**ZBED3 Zinc finger BED domain-containing protein 3 in Homo sapiens**

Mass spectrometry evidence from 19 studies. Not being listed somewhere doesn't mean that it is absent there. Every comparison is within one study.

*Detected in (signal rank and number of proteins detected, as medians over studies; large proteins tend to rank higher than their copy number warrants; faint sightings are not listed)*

  pericytes (Homo sapiens with Severe acute respiratory syndrome coronavirus 2): rank 3900 of 6500 (1 study)
  MOLT-4 cells: rank 3400 of 5000 (1 study)
  SW1463 cells: rank 4500 of 8600 (1 study)
  pericytes (Homo sapiens with Human immunodeficiency virus 1 with Severe acute respiratory syndrome coronavirus 2): rank 4000 of 6500 (1 study)
  mobilized peripheral blood CD34+ cells: rank 4500 of 8300 (1 study)
  LS180 cells: rank 7200 of 11000 (1 study)

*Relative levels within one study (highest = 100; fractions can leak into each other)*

  haematopoietic and lymphoid cancer cell lines 100, endometrium cancer cell lines 81, large intestine cancer cell lines 75, bone cancer cell lines 62, down to pleura cancer cell lines 17
  NALM-16 cells 100, MHH-CALL-4 cells 97, COG-LL-317 cells 77, DND-41 cells 76, down to KOPN-8 cells 10

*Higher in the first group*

  human A375 melanoma cells | vemurafenib (24 h) vs untreated | 2.2x (n=3)
  adipocytes differentiated in culture from stromal vascular fraction cells of human subcutaneous adipose tissue | rosiglitazone vs solvent control | quantified only in rosiglitazone (n=7)
  human HEK cells with inducible His-tagged AFG3L2 | doxycycline-induced AFG3L2 E408Q vs uninduced (DMSO) | 1.8x (n=5)
  human HEK293T cells | cysteine-free medium vs complete medium (24 h) | 2.6x (n=4)
  human HEK293T cells | 10-fold excess cysteine vs complete medium (24 h) | 1.6x (n=4)
  human HEK293T cells | cysteine-free vs cysteine-containing medium, non-targeting siRNA | 2.2x (n=3)
  human Huh7 hepatoma cells | 10 mM FAC vs untreated | 2.1x (n=4)
  human Huh7 hepatoma cells | 1 mM FAC with copper vs untreated | 1.7x (n=4)
  human SH-SY5Y neuroblastoma cells | differentiated vs undifferentiated, wild type | quantified only in Diff WT (n=3)
  human SH-SY5Y neuroblastoma cells | differentiation for 10 days vs undifferentiated, wild type | 2.4x (n=3)

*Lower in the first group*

  human HEK293T cells | MLN4924 vs DMSO in complete medium | 2.1x (n=4)
  in vitro differentiated human SGBS adipocytes | 10 µM TBBPA vs DMSO (8 days) | 2.4x (n=4)
  human SW1222 colorectal cancer cells | acidic pH 6.4 vs pH 7.4, both in hypoxia | 2.7x (n=3)

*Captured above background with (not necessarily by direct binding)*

  APEX2 proximity-labelling streptavidin pull-downs from human HEK293 Flp-In T-REx cells | APEX2-ULK1 vs APEX2 alone, both with non-targeting siRNA | quantified only in APEX2-ULK1, control siRNA (n=3)
  GFP-Trap pull-downs from human HEK293 cells overexpressing EGFP-tagged constructs | EGFP-MAST1 truncation mast27 pull-down vs EGFP alone | quantified only in MAST1 trunc 27 (n=3)
  GFP-Trap pull-downs from human HEK293 cells overexpressing EGFP-tagged constructs | EGFP-MAST1 truncation mast116 pull-down vs EGFP alone | quantified only in MAST1 trunc 116 (n=3)
  GFP-Trap pull-downs from human HEK293 cells overexpressing EGFP-tagged constructs | EGFP-MAST1 truncation mast168 pull-down vs EGFP alone | quantified only in MAST1 trunc 168 (n=3)
  APEX2 proximity-labelling streptavidin pull-downs from human U2OS Flp-In T-REx cells expressing mitochondria-anchored FRB-FIS1 | APEX2-ULK1 wild type vs APEX2 alone, both tethered to mitochondria | quantified only in ULK1 wild-type (n=3)